TG 16:0_18:1_20:4

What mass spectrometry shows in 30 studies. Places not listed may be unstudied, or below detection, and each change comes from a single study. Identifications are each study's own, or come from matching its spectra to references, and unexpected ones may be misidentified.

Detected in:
  blood plasma (Homo sapiens)	2 studies
  left ventricle (Homo sapiens)	2 studies
  brain (Mus musculus)	2 studies
  blood plasma (Mus musculus)	2 studies
  basal ganglia (Mus musculus)	2 studies
  cerebellum (Mus musculus)	2 studies
  cerebral cortex (Mus musculus)	2 studies
  hippocampus (Mus musculus)	2 studies
  hypothalamus (Mus musculus)	2 studies
  medulla (Mus musculus)	2 studies
  midbrain (Mus musculus)	2 studies
  olfactory bulb (Mus musculus)	2 studies
  pons (Mus musculus)	2 studies
  thalamus (Mus musculus)	2 studies
  liver (Mus musculus)	2 studies
  right ventricle (Ovis aries)	2 studies
  whole organism (Caenorhabditis elegans)	1 study
  whole body (Haemonchus contortus)	1 study
  bone (Homo sapiens)	1 study
  superior frontal grey matter (Homo sapiens)	1 study
  superior frontal white matter (Homo sapiens)	1 study
  superior parietal grey matter (Homo sapiens)	1 study
  superior parietal white matter (Homo sapiens)	1 study
  A375 cells (Homo sapiens)	1 study
  HCT116 spheroids (Homo sapiens)	1 study
  HT-29 spheroids (Homo sapiens)	1 study
  U2OS cells (Homo sapiens)	1 study
  adipocyte spheroids (Homo sapiens)	1 study
  white adipose tissue (Homo sapiens)	1 study
  brown adipose tissue (Mus musculus)	1 study
  skeletal muscle (Mus musculus)	1 study
  testis (Mus musculus)	1 study
  retina (Mus musculus)	1 study
  inguinal adipose tissue (Mus musculus)	1 study
  perigonadal adipose tissue (Mus musculus)	1 study
  heart (Mus musculus)	1 study
  liver tumor (Mus musculus)	1 study
  pancreatic tumor cancer cells (Mus musculus)	1 study
  bone marrow-derived macrophages (Mus musculus)	1 study

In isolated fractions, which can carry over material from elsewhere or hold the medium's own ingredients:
  endothelial cells, extracellular vesicles (Mus musculus)	1 study
  blood plasma, lipoprotein fractions (Mus musculus)	1 study

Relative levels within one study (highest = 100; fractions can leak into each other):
  Mus musculus: hypothalamus 100, olfactory bulb 81, basal ganglia 80, hippocampus 73, down to cerebellum 47

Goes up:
  LPS plus IFNγ vs untreated — bone marrow-derived macrophages from mice — 4-fold (n=4)
  colorectal cancer vs healthy controls — human feces — 5.4-fold (n=30)
  mFOLFIRINOX for 24 h vs vehicle — human MiaPaCa-2 pancreatic cancer cells — 5.6-fold (n=3)
  dimerizer (24 h) vs untreated — human U2OS osteosarcoma cells expressing Dmr-PERK — 2-fold (n=3)

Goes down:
  Fads2 knockout vs wild type — testis of 8-10 week old male C57BL/6J mice — 38-fold (n=3)

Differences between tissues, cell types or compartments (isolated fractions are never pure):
  cerebellum vs cerebral cortex — brain regions of 92-week-old wild-type C57BL/6N mice — 1.7-fold lower (n=16)